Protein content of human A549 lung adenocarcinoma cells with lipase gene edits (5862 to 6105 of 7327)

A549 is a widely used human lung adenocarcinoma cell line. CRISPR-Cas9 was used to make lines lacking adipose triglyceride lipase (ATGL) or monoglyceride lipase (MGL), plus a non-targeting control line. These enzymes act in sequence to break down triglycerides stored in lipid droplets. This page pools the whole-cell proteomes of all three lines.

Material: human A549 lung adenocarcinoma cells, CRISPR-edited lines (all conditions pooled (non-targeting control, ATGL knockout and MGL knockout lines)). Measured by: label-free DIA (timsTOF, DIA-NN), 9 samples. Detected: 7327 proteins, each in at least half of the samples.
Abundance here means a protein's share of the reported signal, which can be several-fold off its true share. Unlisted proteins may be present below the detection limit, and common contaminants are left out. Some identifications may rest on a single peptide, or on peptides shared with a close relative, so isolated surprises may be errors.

CPTP: 10 ppm; GTPBP8: 10 ppm; RALBP1: 10 ppm; SS18: 10 ppm; FAM131C: 10 ppm; MIB1: 10 ppm; TJP2: 10 ppm; OMA1: 10 ppm; INO80E: 10 ppm; ARHGAP11A: 10 ppm.
KATNAL1: 10 ppm; COX17: 10 ppm; CNTNAP1: 10 ppm; SMYD4: 10 ppm; GSTCD: 10 ppm; SUPT20H: 10 ppm; PLA2G2D: 10 ppm; MTMR1: 10 ppm; SNX14: 10 ppm; GLI2: 10 ppm.
CMC4: 10 ppm; NAB2: 10 ppm; PIP5K1A: 10 ppm; CENPH: 10 ppm; SLC9A6: 10 ppm; MUL1: 10 ppm; PPP1R35: 10 ppm; SOS1: 10 ppm; ASB9: 10 ppm; JMJD1C: 10 ppm.
APEX2: 10 ppm; SLC30A5: 10 ppm; DTL: 10 ppm; TSPAN3: 10 ppm; ASB1: 10 ppm; ZBTB21: 10 ppm; JADE2: 10 ppm; ATAD3B: 10 ppm; OSBPL2: 10 ppm; TWNK: 10 ppm.
LBH: 10 ppm; DNA2: 10 ppm; RPUSD2: 10 ppm; DENND5B: 10 ppm; OTUD7B: 10 ppm; WDSUB1: 10 ppm; MIS18BP1: 10 ppm; TRMT61B: 10 ppm; GPR89A/GPR89B: 10 ppm; MRPL28: 10 ppm.
RALGPS2: 10 ppm; AHR: 10 ppm; BAK1: 10 ppm; ESPL1: 10 ppm; OXCT1: 10 ppm; PEX13: 10 ppm; SMOC1: 10 ppm; GOSR2: 10 ppm; CDK8: 10 ppm; TRIM5: 10 ppm.
SIN3B: 10 ppm; PRKAA2: 10 ppm; BCL2L12: 10 ppm; RAPGEF1: 10 ppm; LRP6: 10 ppm; SEMA3A: 10 ppm; IFT88: 10 ppm; TMEM120A: 10 ppm; APBB1: 10 ppm; INTS12: 10 ppm.
DGLUCY: 10 ppm; KLHL11: 10 ppm; CHD7: 10 ppm; AGTPBP1: 10 ppm; MTO1: 10 ppm; ELL: 10 ppm; KLF5: 10 ppm; FPGT: 10 ppm; SH3D19: 10 ppm; DOCK11: 10 ppm.
TBXAS1: 10 ppm; CTCF: 10 ppm; CDC25C: 10 ppm; DIS3L: 10 ppm; TNKS: 10 ppm; PIBF1: 10 ppm; HIKESHI: 9.9 ppm; B3GALT6: 9.9 ppm; LDLRAP1: 9.9 ppm; TADA1: 9.9 ppm.
MKRN1: 9.9 ppm; EP300: 9.9 ppm; MRPL30: 9.9 ppm; CPB2: 9.9 ppm; ELF3: 9.9 ppm; FAM117B: 9.9 ppm; CLK1/CLK4: 9.9 ppm; RMI2: 9.9 ppm; CMTM6: 9.9 ppm; ZNF787: 9.9 ppm.
FBXO11: 9.8 ppm; NUFIP1: 9.8 ppm; COX18: 9.8 ppm; PUSL1: 9.8 ppm; HDAC4: 9.8 ppm; EDRF1: 9.8 ppm; EEF1AKMT1: 9.8 ppm; SLC35F2: 9.8 ppm; TRAPPC6B: 9.8 ppm; KDM6A: 9.7 ppm.
SIPA1: 9.7 ppm; GSE1: 9.7 ppm; ZFP36L2: 9.7 ppm; PDSS2: 9.7 ppm; PHACTR2: 9.7 ppm; AGAP3: 9.7 ppm; DDHD2: 9.7 ppm; ICE2: 9.7 ppm; CGN: 9.7 ppm; RNF216: 9.7 ppm.
GPBP1: 9.7 ppm; TGFB2: 9.7 ppm; TFAP2A: 9.7 ppm; ATXN1L: 9.6 ppm; JMY: 9.6 ppm; MCAM: 9.6 ppm; CEP85: 9.6 ppm; TAF10: 9.6 ppm; DEGS1: 9.6 ppm; FBXO6: 9.6 ppm.
KRTCAP2: 9.6 ppm; CTSH: 9.6 ppm; KRIT1: 9.6 ppm; ZBED1: 9.6 ppm; NFRKB: 9.6 ppm; UVRAG: 9.6 ppm; DAB2: 9.6 ppm; SHANK2: 9.6 ppm; MYCBP2: 9.6 ppm; ARHGAP27: 9.6 ppm.
SMIM12: 9.6 ppm; DROSHA: 9.6 ppm; RALGAPA2: 9.6 ppm; TMEM51: 9.5 ppm; ESCO2: 9.5 ppm; PEAK1: 9.5 ppm; SORL1: 9.5 ppm; ZFHX3: 9.5 ppm; ANKRD40: 9.5 ppm; ZCCHC10: 9.5 ppm.
APOBEC3B: 9.5 ppm; PRCP: 9.5 ppm; FSAF1: 9.5 ppm; FBXL20: 9.5 ppm; ALKBH1: 9.5 ppm; TONSL: 9.5 ppm; ZSWIM8: 9.5 ppm; TRAPPC10: 9.5 ppm; JADE3: 9.5 ppm; NEIL3: 9.5 ppm.
MACO1: 9.4 ppm; FCGBP: 9.4 ppm; PSEN2: 9.4 ppm; BDH2: 9.4 ppm; HSP90AA2P: 9.4 ppm; SH2B1: 9.4 ppm; PGAP4: 9.4 ppm; SMDT1: 9.4 ppm; DNAJC12: 9.4 ppm; PPP1R16A: 9.4 ppm.
FRMD8: 9.4 ppm; PIK3R2: 9.4 ppm; SEMA3B: 9.4 ppm; ASAP2: 9.4 ppm; DENND1A: 9.4 ppm; HNF1B: 9.4 ppm; SULT1A3/SULT1A4: 9.4 ppm; UBXN8: 9.3 ppm; KCTD18: 9.3 ppm; CPM: 9.3 ppm.
ALX1: 9.3 ppm; PHF8: 9.3 ppm; HPDL: 9.3 ppm; ADCY3: 9.3 ppm; ACYP2: 9.3 ppm; MAU2: 9.3 ppm; TPGS1: 9.3 ppm; SERPINE2: 9.3 ppm; CCDC90B: 9.3 ppm; TK2: 9.3 ppm.
THSD7A: 9.3 ppm; ARNT: 9.2 ppm; NTAN1: 9.2 ppm; SGCE: 9.2 ppm; NTS: 9.2 ppm; PMM1: 9.2 ppm; DCAF16: 9.2 ppm; IFFO2: 9.2 ppm; SELENON: 9.2 ppm; ZNF618: 9.2 ppm.
SP2: 9.2 ppm; RIPOR1: 9.1 ppm; ANKRD39: 9.1 ppm; C18orf21: 9.1 ppm; CDA: 9.1 ppm; ZNHIT1: 9.1 ppm; BUB1: 9.1 ppm; EFCAB14: 9.1 ppm; ENGASE: 9.1 ppm; UIMC1: 9.1 ppm.
TFF1: 9.1 ppm; RNASET2: 9.1 ppm; TRIM23: 9.1 ppm; TRIAP1: 9.1 ppm; BRD1: 9.1 ppm; SH3RF1: 9.1 ppm; FASTKD1: 9.1 ppm; AP3M2: 9.1 ppm; PLPP1: 9.1 ppm; MCRS1: 9.1 ppm.
HOOK1: 9 ppm; NGRN: 9 ppm; CDC42EP3: 9 ppm; ANKRD27: 9 ppm; ATP11C: 9 ppm; OIP5: 9 ppm; P3H3: 9 ppm; DCLRE1A: 9 ppm; CORO2A: 9 ppm; WRN: 9 ppm.
MOB3A: 9 ppm; TMEM238: 9 ppm; SMYD2: 9 ppm; NCOA6: 9 ppm; CENPI: 9 ppm; C14orf119: 9 ppm; NFATC3: 8.9 ppm; EYA4: 8.9 ppm; CP: 8.9 ppm; SEMA4G: 8.9 ppm.
S100PBP: 8.9 ppm; MAGI3: 8.9 ppm; GPRASP2: 8.9 ppm; MIER3: 8.9 ppm.